# OSBPL10 (Oxysterol-binding protein), Gallus gallus [A0A1D5NYS9]

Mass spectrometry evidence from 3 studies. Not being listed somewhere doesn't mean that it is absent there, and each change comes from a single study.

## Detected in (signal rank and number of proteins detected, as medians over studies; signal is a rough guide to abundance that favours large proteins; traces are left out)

- chondrogenic micromass culture	#1800 of 5900 (1 study)
- midbrain	#2200 of 5800 (1 study)
- brain	#3400 of 6300 (1 study)

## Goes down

- day 15 vs day 1 of chondrogenic culture, in chondrogenic micromass cultures from chicken embryonic limb bud chondroprogenitor cells: 1.5× (n=3)